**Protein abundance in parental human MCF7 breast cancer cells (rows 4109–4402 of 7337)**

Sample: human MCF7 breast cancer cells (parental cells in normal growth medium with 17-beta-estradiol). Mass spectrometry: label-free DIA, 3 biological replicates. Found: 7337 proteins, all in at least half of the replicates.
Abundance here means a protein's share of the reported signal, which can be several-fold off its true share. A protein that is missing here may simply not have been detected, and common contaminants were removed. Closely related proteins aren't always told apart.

| Rank | Gene | Protein id | Protein | Share (ppm) | Seen in |
| --- | --- | --- | --- | --- | --- |
| 4109 | LPIN1 | Q14693 | Phosphatidate phosphatase LPIN1 | 18 | 3/3 |
| 4110 | SMYD3 | Q9H7B4 | Histone-lysine N-methyltransferase SMYD3 | 18 | 3/3 |
| 4111 | ATRX | P46100 | Transcriptional regulator ATRX | 18 | 3/3 |
| 4112 | EZH2 | Q15910 | Histone-lysine N-methyltransferase EZH2 | 18 | 3/3 |
| 4113 | TAOK3 | Q9H2K8 | Serine/threonine-protein kinase TAO3 | 18 | 3/3 |
| 4114 | RABEP1 | Q15276 | Rab GTPase-binding effector protein 1 | 18 | 3/3 |
| 4115 | RBM34 | P42696 | RNA-binding protein 34 | 18 | 3/3 |
| 4116 | VPS41 | P49754 | Vacuolar protein sorting-associated protein 41 homolog | 18 | 3/3 |
| 4117 | IRS1 | P35568 | Insulin receptor substrate 1 | 18 | 3/3 |
| 4118 | STAT2 | P52630 | Signal transducer and activator of transcription 2 | 18 | 3/3 |
| 4119 | NCEH1 | Q6PIU2 | Neutral cholesterol ester hydrolase 1 | 18 | 3/3 |
| 4120 | FABP3 | P05413 | Fatty acid-binding protein, heart | 18 | 3/3 |
| 4121 | BAG1 | Q99933 | BAG family molecular chaperone regulator 1 | 18 | 3/3 |
| 4122 | GLA | P06280 | Alpha-galactosidase A | 18 | 3/3 |
| 4123 | YIPF6 | Q96EC8 | Protein YIPF6 | 18 | 3/3 |
| 4124 | SUMF2 | Q8NBJ7 | Inactive C-alpha-formylglycine-generating enzyme 2 | 18 | 3/3 |
| 4125 | SKIC3 | Q6PGP7 | Superkiller complex protein 3 | 18 | 3/3 |
| 4126 | URB1 | O60287 | Nucleolar pre-ribosomal-associated protein 1 | 18 | 3/3 |
| 4127 | SPTY2D1 | Q68D10 | Protein SPT2 homolog | 18 | 3/3 |
| 4128 | ANKRD52 | Q8NB46 | Serine/threonine-protein phosphatase 6 regulatory ankyrin repeat subunit C | 18 | 3/3 |
| 4129 | RALGAPB | Q86X10 | Ral GTPase-activating protein subunit beta | 18 | 3/3 |
| 4130 | PATL1 | Q86TB9 | Protein PAT1 homolog 1 | 18 | 3/3 |
| 4131 | APOL2 | Q9BQE5 | Apolipoprotein L2 | 18 | 3/3 |
| 4132 | XPC | Q01831 | DNA repair protein complementing XP-C cells | 18 | 3/3 |
| 4133 | AFG2B | Q9BVQ7 | ATPase family gene 2 protein homolog B | 18 | 3/3 |
| 4134 | HACD2 | Q6Y1H2 | Very-long-chain (3R)-3-hydroxyacyl-CoA dehydratase 2 | 18 | 3/3 |
| 4135 | CD55 | P08174 | Complement decay-accelerating factor | 18 | 3/3 |
| 4136 | NCOR2 | Q9Y618 | Nuclear receptor corepressor 2 | 18 | 3/3 |
| 4137 | DDX59 | Q5T1V6 | Probable ATP-dependent RNA helicase DDX59 | 18 | 3/3 |
| 4138 | ANO10 | Q9NW15 | Anoctamin-10 | 18 | 3/3 |
| 4139 | CIT | O14578 | Citron Rho-interacting kinase | 18 | 3/3 |
| 4140 | SQLE | Q14534 | Squalene monooxygenase | 18 | 3/3 |
| 4141 | SMARCD1 | Q96GM5 | SWI/SNF-related matrix-associated actin-dependent regulator of chromatin subfamily D member 1 | 18 | 3/3 |
| 4142 | STX18 | Q9P2W9 | Syntaxin-18 | 18 | 3/3 |
| 4143 | TMEM126B | Q8IUX1 | Complex I assembly factor TMEM126B, mitochondrial | 18 | 3/3 |
| 4144 | SP1 | P08047 | Transcription factor Sp1 | 18 | 3/3 |
| 4145 | ELMOD2 | Q8IZ81 | ELMO domain-containing protein 2 | 18 | 3/3 |
| 4146 | TTI2 | Q6NXR4 | TELO2-interacting protein 2 | 18 | 3/3 |
| 4147 | GMIP | Q9P107 | GEM-interacting protein | 18 | 3/3 |
| 4148 | AGPAT5 | Q9NUQ2 | 1-acyl-sn-glycerol-3-phosphate acyltransferase epsilon | 18 | 3/3 |
| 4149 | CAPG | P40121 | Macrophage-capping protein | 18 | 3/3 |
| 4150 | LDAH | Q9H6V9 | Lipid droplet-associated hydrolase | 18 | 3/3 |
| 4151 | UBE2B | P63146 | Ubiquitin-conjugating enzyme E2 B | 18 | 3/3 |
| 4152 | BOD1 | Q96IK1 | Biorientation of chromosomes in cell division protein 1 | 18 | 3/3 |
| 4153 | RPL37 | P61927 | Large ribosomal subunit protein eL37 | 18 | 3/3 |
| 4154 | MRPS24 | Q96EL2 | Small ribosomal subunit protein uS3m | 18 | 3/3 |
| 4155 | ALG1 | Q9BT22 | Chitobiosyldiphosphodolichol beta-mannosyltransferase | 18 | 3/3 |
| 4156 | LRRC41 | Q15345 | Leucine-rich repeat-containing protein 41 | 18 | 3/3 |
| 4157 | RMC1 | Q96DM3 | Regulator of MON1-CCZ1 complex | 18 | 3/3 |
| 4158 | CLDN7 | O95471 | Claudin-7 | 18 | 3/3 |
| 4159 | MT-ND5 | P03915 | NADH-ubiquinone oxidoreductase chain 5 | 18 | 3/3 |
| 4160 | FUCA1 | P04066 | Tissue alpha-L-fucosidase | 18 | 3/3 |
| 4161 | SLC44A1 | Q8WWI5 | Choline transporter-like protein 1 | 18 | 3/3 |
| 4162 | ZDHHC20 | Q5W0Z9 | Palmitoyltransferase ZDHHC20 | 18 | 3/3 |
| 4163 | TPRG1L | Q5T0D9 | Tumor protein p63-regulated gene 1-like protein | 18 | 3/3 |
| 4164 | FCF1 | Q9Y324 | rRNA-processing protein FCF1 homolog | 18 | 3/3 |
| 4165 | CETN2 | P41208 | Centrin-2 | 18 | 3/3 |
| 4166 | PIK3R4 | Q99570 | Phosphoinositide 3-kinase regulatory subunit 4 | 18 | 3/3 |
| 4167 | PIAS4 | Q8N2W9 | E3 SUMO-protein ligase PIAS4 | 18 | 3/3 |
| 4168 | IKBKG | Q9Y6K9 | NF-kappa-B essential modulator | 18 | 3/3 |
| 4169 | MED25 | Q71SY5 | Mediator of RNA polymerase II transcription subunit 25 | 18 | 3/3 |
| 4170 | FAM32A | Q9Y421 | Protein FAM32A | 18 | 3/3 |
| 4171 | ELP4 | Q96EB1 | Elongator complex protein 4 | 18 | 3/3 |
| 4172 | CBX4 | O00257 | E3 SUMO-protein ligase CBX4 | 17 | 3/3 |
| 4173 | SPATS2 | Q86XZ4 | Spermatogenesis-associated serine-rich protein 2 | 17 | 3/3 |
| 4174 | ACAP2 | Q15057 | Arf-GAP with coiled-coil, ANK repeat and PH domain-containing protein 2 | 17 | 3/3 |
| 4175 | MICOS10 | Q5TGZ0 | MICOS complex subunit MIC10 | 17 | 3/3 |
| 4176 | PUM2 | Q8TB72 | Pumilio homolog 2 | 17 | 3/3 |
| 4177 | SUGP2 | Q8IX01 | SURP and G-patch domain-containing protein 2 | 17 | 3/3 |
| 4178 | SIRT1 | Q96EB6 | NAD-dependent protein deacetylase sirtuin-1 | 17 | 3/3 |
| 4179 | SNX9 | Q9Y5X1 | Sorting nexin-9 | 17 | 3/3 |
| 4180 | TTC5 | Q8N0Z6 | Tetratricopeptide repeat protein 5 | 17 | 3/3 |
| 4181 | MIA2 | Q96PC5 | Melanoma inhibitory activity protein 2 | 17 | 3/3 |
| 4182 | IMPA2 | O14732 | Inositol monophosphatase 2 | 17 | 3/3 |
| 4183 | TBC1D4 | O60343 | TBC1 domain family member 4 | 17 | 3/3 |
| 4184 | LONRF2 | Q1L5Z9 | LON peptidase N-terminal domain and RING finger protein 2 | 17 | 3/3 |
| 4185 | NAF1 | Q96HR8 | H/ACA ribonucleoprotein complex non-core subunit NAF1 | 17 | 3/3 |
| 4186 | RAD51 | Q06609 | DNA repair protein RAD51 homolog 1 | 17 | 3/3 |
| 4187 | RASSF7 | Q02833 | Ras association domain-containing protein 7 | 17 | 3/3 |
| 4188 | NTAQ1 | Q96HA8 | Protein N-terminal glutamine amidohydrolase | 17 | 3/3 |
| 4189 | SFSWAP | Q12872 | Splicing factor, suppressor of white-apricot homolog | 17 | 3/3 |
| 4190 | FKBP10 | Q96AY3 | Peptidyl-prolyl cis-trans isomerase FKBP10 | 17 | 3/3 |
| 4191 | SGF29 | Q96ES7 | SAGA-associated factor 29 | 17 | 3/3 |
| 4192 | VCPIP1 | Q96JH7 | Deubiquitinating protein VCPIP1 | 17 | 3/3 |
| 4193 | DNA2 | P51530 | DNA replication ATP-dependent helicase/nuclease DNA2 | 17 | 3/3 |
| 4194 | SWAP70 | Q9UH65 | Switch-associated protein 70 | 17 | 3/3 |
| 4195 | CHKA | P35790 | Choline kinase alpha | 17 | 3/3 |
| 4196 | ANKZF1 | Q9H8Y5 | tRNA endonuclease ANKZF1 | 17 | 3/3 |
| 4197 | ALG2 | Q9H553 | Alpha-1,3/1,6-mannosyltransferase ALG2 | 17 | 3/3 |
| 4198 | WASHC3 | Q9Y3C0 | WASH complex subunit 3 | 17 | 3/3 |
| 4199 | PATZ1 | Q9HBE1 | POZ-, AT hook-, and zinc finger-containing protein 1 | 17 | 3/3 |
| 4200 | BCAS3 | Q9H6U6 | BCAS3 microtubule associated cell migration factor | 17 | 3/3 |
| 4201 | REEP4 | Q9H6H4 | Receptor expression-enhancing protein 4 | 17 | 3/3 |
| 4202 | ACSF2 | Q96CM8 | Medium-chain acyl-CoA ligase ACSF2, mitochondrial | 17 | 3/3 |
| 4203 | GCFC2 | P16383 | Intron Large complex component GCFC2 | 17 | 3/3 |
| 4204 | RCC1L | Q96I51 | RCC1-like G exchanging factor-like protein | 17 | 3/3 |
| 4205 | PYGO2 | Q9BRQ0 | Pygopus homolog 2 | 17 | 3/3 |
| 4206 | ZNF330 | Q9Y3S2 | Zinc finger protein 330 | 17 | 3/3 |
| 4207 | MAP4K5 | Q9Y4K4 | Mitogen-activated protein kinase kinase kinase kinase 5 | 17 | 3/3 |
| 4208 | MTX3 | Q5HYI7 | Metaxin-3 | 17 | 3/3 |
| 4209 | VPS8 | Q8N3P4 | Vacuolar protein sorting-associated protein 8 homolog | 17 | 3/3 |
| 4210 | DGKZ | Q13574 | Diacylglycerol kinase zeta | 17 | 3/3 |
| 4211 | NAT1 | P18440 | Arylamine N-acetyltransferase 1 | 17 | 3/3 |
| 4212 | SHROOM3 | Q8TF72 | Protein Shroom3 | 17 | 3/3 |
| 4213 | DDX28 | Q9NUL7 | Probable ATP-dependent RNA helicase DDX28 | 17 | 3/3 |
| 4214 | DPM3 | Q9P2X0 | Dolichol-phosphate mannosyltransferase subunit 3 | 17 | 3/3 |
| 4215 | NUDT12 | Q9BQG2 | NAD-capped RNA hydrolase NUDT12 | 17 | 3/3 |
| 4216 | GDAP2 | Q9NXN4 | Ganglioside-induced differentiation-associated protein 2 | 17 | 3/3 |
| 4217 | TTC39C | Q8N584 | Tetratricopeptide repeat protein 39C | 17 | 3/3 |
| 4218 | AHCYL2 | Q96HN2 | Adenosylhomocysteinase 3 | 17 | 3/3 |
| 4219 | TUBG1 | P23258 | Tubulin gamma-1 chain | 17 | 3/3 |
| 4220 | SIRT5 | Q9NXA8 | NAD-dependent protein deacylase sirtuin-5, mitochondrial | 17 | 3/3 |
| 4221 | GTF2H4 | Q92759 | General transcription factor IIH subunit 4 | 17 | 3/3 |
| 4222 | USE1 | Q9NZ43 | Vesicle transport protein USE1 | 17 | 3/3 |
| 4223 | PKP4 | Q99569 | Plakophilin-4 | 17 | 3/3 |
| 4224 | POLE | Q07864 | DNA polymerase epsilon catalytic subunit A | 17 | 3/3 |
| 4225 | POLR3E | Q9NVU0 | DNA-directed RNA polymerase III subunit RPC5 | 17 | 3/3 |
| 4226 | GPR108 | Q9NPR9 | Protein GPR108 | 17 | 3/3 |
| 4227 | PPP1R3D | O95685 | Protein phosphatase 1 regulatory subunit 3D | 17 | 3/3 |
| 4228 | CD58 | P19256 | Lymphocyte function-associated antigen 3 | 17 | 3/3 |
| 4229 | SELENOF | O60613 | Selenoprotein F | 17 | 3/3 |
| 4230 | MAT1A | Q00266 | S-adenosylmethionine synthase isoform type-1 | 17 | 2/3 |
| 4231 | YEATS4 | O95619 | YEATS domain-containing protein 4 | 17 | 3/3 |
| 4232 | FAIM | Q9NVQ4 | Fas apoptotic inhibitory molecule 1 | 17 | 3/3 |
| 4233 | KIAA2013 | Q8IYS2 | Uncharacterized protein KIAA2013 | 17 | 3/3 |
| 4234 | AIF1L | Q9BQI0 | Allograft inflammatory factor 1-like | 17 | 3/3 |
| 4235 | VPS37C | A5D8V6 | Vacuolar protein sorting-associated protein 37C | 17 | 3/3 |
| 4236 | SOAT1 | P35610 | Sterol O-acyltransferase 1 | 17 | 3/3 |
| 4237 | POLR2J | P52435 | DNA-directed RNA polymerase II subunit RPB11-a | 17 | 3/3 |
| 4238 | WDR13 | Q9H1Z4 | WD repeat-containing protein 13 | 17 | 3/3 |
| 4239 | CHAC2 | Q8WUX2 | Glutathione-specific gamma-glutamylcyclotransferase 2 | 17 | 3/3 |
| 4240 | NEBL | O76041 | Nebulette | 17 | 3/3 |
| 4241 | FBXL6 | Q8N531 | F-box/LRR-repeat protein 6 | 17 | 3/3 |
| 4242 | GINS1 | Q14691 | DNA replication complex GINS protein PSF1 | 17 | 3/3 |
| 4243 | TOM1L2 | Q6ZVM7 | TOM1-like protein 2 | 17 | 3/3 |
| 4244 | CAMSAP1 | Q5T5Y3 | Calmodulin-regulated spectrin-associated protein 1 | 17 | 3/3 |
| 4245 | SDF2 | Q99470 | Stromal cell-derived factor 2 | 17 | 3/3 |
| 4246 | POLR3D | P05423 | DNA-directed RNA polymerase III subunit RPC4 | 17 | 3/3 |
| 4247 | ERC1 | Q8IUD2 | ELKS/Rab6-interacting/CAST family member 1 | 17 | 3/3 |
| 4248 | NAA16 | Q6N069 | N-alpha-acetyltransferase 16, NatA auxiliary subunit | 17 | 3/3 |
| 4249 | RBPJ | Q06330 | Recombining binding protein suppressor of hairless | 17 | 3/3 |
| 4250 | SLC38A2 | Q96QD8 | Sodium-coupled neutral amino acid symporter 2 | 17 | 3/3 |
| 4251 | MLF2 | Q15773 | Myeloid leukemia factor 2 | 17 | 3/3 |
| 4252 | PRPF39 | Q86UA1 | Pre-mRNA-processing factor 39 | 17 | 3/3 |
| 4253 | CBR4 | Q8N4T8 | 3-oxoacyl-[acyl-carrier-protein] reductase | 17 | 3/3 |
| 4254 | ARID3A | Q99856 | AT-rich interactive domain-containing protein 3A | 17 | 3/3 |
| 4255 | RBIS | Q8N0T1 | Ribosomal biogenesis factor | 17 | 3/3 |
| 4256 | PHIP | Q8WWQ0 | PH-interacting protein | 17 | 3/3 |
| 4257 | RCE1 | Q9Y256 | CAAX prenyl protease 2 | 17 | 3/3 |
| 4258 | TMEM160 | Q9NX00 | Transmembrane protein 160 | 17 | 3/3 |
| 4259 | FAM53C | Q9NYF3 | Protein FAM53C | 17 | 3/3 |
| 4260 | WARS2 | Q9UGM6 | Tryptophan--tRNA ligase, mitochondrial | 17 | 3/3 |
| 4261 | RAB23 | Q9ULC3 | Ras-related protein Rab-23 | 17 | 3/3 |
| 4262 | PIP4P1 | Q86T03 | Type 1 phosphatidylinositol 4,5-bisphosphate 4-phosphatase | 17 | 3/3 |
| 4263 | SMIM11 | P58511 | Small integral membrane protein 11 | 17 | 3/3 |
| 4264 | FNTB | P49356 | Protein farnesyltransferase subunit beta | 17 | 3/3 |
| 4265 | EPB41L2 | O43491 | Band 4.1-like protein 2 | 17 | 3/3 |
| 4266 | DNAJC5 | Q9H3Z4 | DnaJ homolog subfamily C member 5 | 17 | 3/3 |
| 4267 | EMSY | Q7Z589 | BRCA2-interacting transcriptional repressor EMSY | 17 | 3/3 |
| 4268 | MED24 | O75448 | Mediator of RNA polymerase II transcription subunit 24 | 17 | 3/3 |
| 4269 | SELENOS | Q9BQE4 | Selenoprotein S | 17 | 3/3 |
| 4270 | SLC27A2 | O14975 | Long-chain fatty acid transport protein 2 | 17 | 3/3 |
| 4271 | MED17 | Q9NVC6 | Mediator of RNA polymerase II transcription subunit 17 | 17 | 3/3 |
| 4272 | TRIP10 | Q15642 | Cdc42-interacting protein 4 | 17 | 3/3 |
| 4273 | MED10 | Q9BTT4 | Mediator of RNA polymerase II transcription subunit 10 | 17 | 3/3 |
| 4274 | TRIM56 | Q9BRZ2 | E3 ubiquitin-protein ligase TRIM56 | 17 | 3/3 |
| 4275 | TBC1D17 | Q9HA65 | TBC1 domain family member 17 | 16 | 3/3 |
| 4276 | REXO4 | Q9GZR2 | RNA exonuclease 4 | 16 | 3/3 |
| 4277 | ATP2B4 | P23634 | Plasma membrane calcium-transporting ATPase 4 | 16 | 3/3 |
| 4278 | JAK1 | P23458 | Tyrosine-protein kinase JAK1 | 16 | 3/3 |
| 4279 | PMF1 | Q6P1K2 | Polyamine-modulated factor 1 | 16 | 3/3 |
| 4280 | ECE1 | P42892 | Endothelin-converting enzyme 1 | 16 | 3/3 |
| 4281 | VAMP3 | Q15836 | Vesicle-associated membrane protein 3 | 16 | 3/3 |
| 4282 | RBM38 | Q9H0Z9 | RNA-binding protein 38 | 16 | 3/3 |
| 4283 | MTFP1 | Q9UDX5 | Mitochondrial fission process protein 1 | 16 | 3/3 |
| 4284 | UTP6 | Q9NYH9 | U3 small nucleolar RNA-associated protein 6 homolog | 16 | 3/3 |
| 4285 | CAMSAP2 | Q08AD1 | Calmodulin-regulated spectrin-associated protein 2 | 16 | 3/3 |
| 4286 | PEX16 | Q9Y5Y5 | Peroxisomal membrane protein PEX16 | 16 | 3/3 |
| 4287 | C2orf49 | Q9BVC5 | Ashwin | 16 | 3/3 |
| 4288 | RLIG1 | Q8N999 | RNA ligase 1 | 16 | 3/3 |
| 4289 | MRTFB | Q9ULH7 | Myocardin-related transcription factor B | 16 | 3/3 |
| 4290 | LIMS1 | P48059 | LIM and senescent cell antigen-like-containing domain protein 1 | 16 | 3/3 |
| 4291 | CLK3 | P49761 | Dual specificity protein kinase CLK3 | 16 | 3/3 |
| 4292 | AMZ2 | Q86W34 | Archaemetzincin-2 | 16 | 3/3 |
| 4293 | INCENP | Q9NQS7 | Inner centromere protein | 16 | 3/3 |
| 4294 | ZC3H7B | Q9UGR2 | Zinc finger CCCH domain-containing protein 7B | 16 | 3/3 |
| 4295 | POLR3B | Q9NW08 | DNA-directed RNA polymerase III subunit RPC2 | 16 | 3/3 |
| 4296 | PCM1 | Q15154 | Pericentriolar material 1 protein | 16 | 3/3 |
| 4297 | KIF14 | Q15058 | Kinesin-like protein KIF14 | 16 | 3/3 |
| 4298 | TUBAL3 | A6NHL2 | Tubulin alpha chain-like 3 | 16 | 3/3 |
| 4299 | DGCR8 | Q8WYQ5 | Microprocessor complex subunit DGCR8 | 16 | 3/3 |
| 4300 | ARVCF | O00192 | Splicing regulator ARVCF | 16 | 3/3 |
| 4301 | DLG3 | Q92796 | Disks large homolog 3 | 16 | 3/3 |
| 4302 | APLP2 | Q06481 | Amyloid beta precursor like protein 2 | 16 | 3/3 |
| 4303 | RHOT1 | Q8IXI2 | Mitochondrial Rho GTPase 1 | 16 | 3/3 |
| 4304 | GLE1 | Q53GS7 | mRNA export factor GLE1 | 16 | 3/3 |
| 4305 | HEATR3 | Q7Z4Q2 | HEAT repeat-containing protein 3 | 16 | 3/3 |
| 4306 | FAR1 | Q8WVX9 | Fatty acyl-CoA reductase 1 | 16 | 3/3 |
| 4307 | RNF169 | Q8NCN4 | E3 ubiquitin-protein ligase RNF169 | 16 | 3/3 |
| 4308 | TARBP2 | Q15633 | RISC-loading complex subunit TARBP2 | 16 | 3/3 |
| 4309 | NEK7 | Q8TDX7 | Serine/threonine-protein kinase Nek7 | 16 | 3/3 |
| 4310 | EIF4EBP1 | Q13541 | Eukaryotic translation initiation factor 4E-binding protein 1 | 16 | 3/3 |
| 4311 | C1orf50 | Q9BV19 | Uncharacterized protein C1orf50 | 16 | 3/3 |
| 4312 | TRAPPC2/TRAPPC2B | P0DI81 | Trafficking protein particle complex subunit 2 | 16 | 3/3 |
| 4313 | USP16 | Q9Y5T5 | Ubiquitin carboxyl-terminal hydrolase 16 | 16 | 3/3 |
| 4314 | MTERF4 | Q7Z6M4 | Transcription termination factor 4, mitochondrial | 16 | 3/3 |
| 4315 | NOTCH2 | Q04721 | Neurogenic locus notch homolog protein 2 | 16 | 3/3 |
| 4316 | RPS6KA1 | Q15418 | Ribosomal protein S6 kinase alpha-1 | 16 | 3/3 |
| 4317 | SLC12A7 | Q9Y666 | Solute carrier family 12 member 7 | 16 | 3/3 |
| 4318 | NBEAL2 | Q6ZNJ1 | Neurobeachin-like protein 2 | 16 | 3/3 |
| 4319 | ATP5F1EP2 | Q5VTU8 | ATP synthase subunit epsilon-like protein, mitochondrial | 16 | 3/3 |
| 4320 | TMEM245 | Q9H330 | Transmembrane protein 245 | 16 | 3/3 |
| 4321 | ARIH2 | O95376 | E3 ubiquitin-protein ligase ARIH2 | 16 | 3/3 |
| 4322 | SAPCD2 | Q86UD0 | Suppressor APC domain-containing protein 2 | 16 | 3/3 |
| 4323 | PANK4 | Q9NVE7 | 4'-phosphopantetheine phosphatase | 16 | 3/3 |
| 4324 | LGMN | Q99538 | Legumain | 16 | 3/3 |
| 4325 | BCR | P11274 | Breakpoint cluster region protein | 16 | 3/3 |
| 4326 | EXOC5 | O00471 | Exocyst complex component 5 | 16 | 3/3 |
| 4327 | POLRMT | O00411 | DNA-directed RNA polymerase, mitochondrial | 16 | 3/3 |
| 4328 | ORC4 | O43929 | Origin recognition complex subunit 4 | 16 | 3/3 |
| 4329 | PIP5K1A | Q99755 | Phosphatidylinositol 4-phosphate 5-kinase type-1 alpha | 16 | 3/3 |
| 4330 | RAD9A | Q99638 | Cell cycle checkpoint control protein RAD9A | 16 | 3/3 |
| 4331 | PAXBP1 | Q9Y5B6 | PAX3- and PAX7-binding protein 1 | 16 | 3/3 |
| 4332 | PSMG4 | Q5JS54 | Proteasome assembly chaperone 4 | 16 | 3/3 |
| 4333 | AP1S2 | P56377 | AP-1 complex subunit sigma-2 | 16 | 3/3 |
| 4334 | TMEM165 | Q9HC07 | Putative divalent cation/proton antiporter TMEM165 | 16 | 3/3 |
| 4335 | KEAP1 | Q14145 | Kelch-like ECH-associated protein 1 | 16 | 3/3 |
| 4336 | APTX | Q7Z2E3 | Aprataxin | 16 | 3/3 |
| 4337 | MGAT2 | Q10469 | Alpha-1,6-mannosyl-glycoprotein 2-beta-N-acetylglucosaminyltransferase | 16 | 3/3 |
| 4338 | ANAPC4 | Q9UJX5 | Anaphase-promoting complex subunit 4 | 16 | 3/3 |
| 4339 | UBL7 | Q96S82 | Ubiquitin-like protein 7 | 16 | 3/3 |
| 4340 | COQ5 | Q5HYK3 | 2-methoxy-6-polyprenyl-1,4-benzoquinol methylase, mitochondrial | 16 | 3/3 |
| 4341 | HSPA13 | P48723 | Heat shock 70 kDa protein 13 | 16 | 3/3 |
| 4342 | SCAF8 | Q9UPN6 | SR-related and CTD-associated factor 8 | 16 | 3/3 |
| 4343 | FOXRED1 | Q96CU9 | FAD-dependent oxidoreductase domain-containing protein 1 | 16 | 3/3 |
| 4344 | RIOK2 | Q9BVS4 | Serine/threonine-protein kinase RIO2 | 16 | 3/3 |
| 4345 | FAM111B | Q6SJ93 | Serine protease FAM111B | 16 | 3/3 |
| 4346 | TASOR | Q9UK61 | Protein TASOR | 16 | 3/3 |
| 4347 | GTSE1 | Q9NYZ3 | G2 and S phase-expressed protein 1 | 16 | 3/3 |
| 4348 | YIPF1 | Q9Y548 | Protein YIPF1 | 16 | 3/3 |
| 4349 | ISCA1 | Q9BUE6 | Iron-sulfur cluster assembly 1 homolog, mitochondrial | 16 | 3/3 |
| 4350 | TRAF7 | Q6Q0C0 | E3 ubiquitin-protein ligase TRAF7 | 16 | 3/3 |
| 4351 | MAN2B1 | O00754 | Lysosomal alpha-mannosidase | 16 | 3/3 |
| 4352 | TSPAN14 | Q8NG11 | Tetraspanin-14 | 16 | 3/3 |
| 4353 | NEDD4 | P46934 | E3 ubiquitin-protein ligase NEDD4 | 16 | 3/3 |
| 4354 | SLC19A1 | P41440 | Reduced folate transporter | 16 | 3/3 |
| 4355 | MED4 | Q9NPJ6 | Mediator of RNA polymerase II transcription subunit 4 | 16 | 3/3 |
| 4356 | RPP21 | Q9H633 | Ribonuclease P protein subunit p21 | 16 | 3/3 |
| 4357 | RHOF | Q9HBH0 | Rho-related GTP-binding protein RhoF | 16 | 3/3 |
| 4358 | MAP3K7 | O43318 | Mitogen-activated protein kinase kinase kinase 7 | 16 | 3/3 |
| 4359 | AFTPH | Q6ULP2 | Aftiphilin | 16 | 3/3 |
| 4360 | FHIP2A | Q5W0V3 | FHF complex subunit HOOK interacting protein 2A | 16 | 3/3 |
| 4361 | GSE1 | Q14687 | Genetic suppressor element 1 | 16 | 3/3 |
| 4362 | COX7B | P24311 | Cytochrome c oxidase subunit 7B, mitochondrial | 16 | 3/3 |
| 4363 | ATP2C1 | P98194 | Calcium-transporting ATPase type 2C member 1 | 16 | 3/3 |
| 4364 | PKP2 | Q99959 | Plakophilin-2 | 16 | 3/3 |
| 4365 | PTK7 | Q13308 | Inactive tyrosine-protein kinase 7 | 16 | 3/3 |
| 4366 | WASHC2A | Q641Q2 | WASH complex subunit 2A | 16 | 3/3 |
| 4367 | BLOC1S1 | P78537 | Biogenesis of lysosome-related organelles complex 1 subunit 1 | 16 | 3/3 |
| 4368 | MRPL42 | Q9Y6G3 | Large ribosomal subunit protein mL42 | 16 | 3/3 |
| 4369 | RABEPK | Q7Z6M1 | Rab9 effector protein with kelch motifs | 16 | 3/3 |
| 4370 | STK38 | Q15208 | Serine/threonine-protein kinase 38 | 16 | 3/3 |
| 4371 | ZNF609 | O15014 | Zinc finger protein 609 | 16 | 3/3 |
| 4372 | ULK3 | Q6PHR2 | Serine/threonine-protein kinase ULK3 | 16 | 3/3 |
| 4373 | LIMA1 | Q9UHB6 | LIM domain and actin-binding protein 1 | 16 | 3/3 |
| 4374 | RAD1 | O60671 | Cell cycle checkpoint protein RAD1 | 16 | 3/3 |
| 4375 | CCNH | P51946 | Cyclin-H | 16 | 3/3 |
| 4376 | ARFRP1 | Q13795 | ADP-ribosylation factor-related protein 1 | 16 | 3/3 |
| 4377 | PTGFRN | Q9P2B2 | Prostaglandin F2 receptor negative regulator | 16 | 3/3 |
| 4378 | PARL | Q9H300 | Presenilin-associated rhomboid-like protein, mitochondrial | 16 | 3/3 |
| 4379 | AIFM2 | Q9BRQ8 | Ferroptosis suppressor protein 1 | 16 | 3/3 |
| 4380 | SDC4 | P31431 | Syndecan-4 | 15 | 3/3 |
| 4381 | COMMD1 | Q8N668 | COMM domain-containing protein 1 | 15 | 3/3 |
| 4382 | SECISBP2 | Q96T21 | Selenocysteine insertion sequence-binding protein 2 | 15 | 3/3 |
| 4383 | TM7SF2 | O76062 | Delta(14)-sterol reductase TM7SF2 | 15 | 3/3 |
| 4384 | CDKAL1 | Q5VV42 | Threonylcarbamoyladenosine tRNA methylthiotransferase | 15 | 3/3 |
| 4385 | DNAJB6 | O75190 | DnaJ homolog subfamily B member 6 | 15 | 3/3 |
| 4386 | FTSJ1 | Q9UET6 | tRNA (cytidine(32)/guanosine(34)-2'-O)-methyltransferase | 15 | 3/3 |
| 4387 | EP400 | Q96L91 | E1A-binding protein p400 | 15 | 3/3 |
| 4388 | DYNC2I2 | Q96EX3 | Cytoplasmic dynein 2 intermediate chain 2 | 15 | 3/3 |
| 4389 | CNNM3 | Q8NE01 | Metal transporter CNNM3 | 15 | 3/3 |
| 4390 | RAF1 | P04049 | RAF proto-oncogene serine/threonine-protein kinase | 15 | 3/3 |
| 4391 | NABP2 | Q9BQ15 | SOSS complex subunit B1 | 15 | 3/3 |
| 4392 | RBM45 | Q8IUH3 | RNA-binding protein 45 | 15 | 3/3 |
| 4393 | HENMT1 | Q5T8I9 | Small RNA 2'-O-methyltransferase | 15 | 3/3 |
| 4394 | TBP | P20226 | TATA-box-binding protein | 15 | 3/3 |
| 4395 | KDSR | Q06136 | 3-ketodihydrosphingosine reductase | 15 | 3/3 |
| 4396 | DNASE1L2 | Q92874 | Deoxyribonuclease-1-like 2 | 15 | 3/3 |
| 4397 | ARHGEF7 | Q14155 | Rho guanine nucleotide exchange factor 7 | 15 | 3/3 |
| 4398 | FAM120B | Q96EK7 | Constitutive coactivator of peroxisome proliferator-activated receptor gamma | 15 | 3/3 |
| 4399 | KCTD15 | Q96SI1 | BTB/POZ domain-containing protein KCTD15 | 15 | 3/3 |
| 4400 | PIGO | Q8TEQ8 | GPI ethanolamine phosphate transferase 3, catalytic subunit | 15 | 3/3 |
| 4401 | PRMT7 | Q9NVM4 | Protein arginine N-methyltransferase 7 | 15 | 3/3 |
| 4402 | FDX1 | P10109 | Adrenodoxin, mitochondrial | 15 | 3/3 |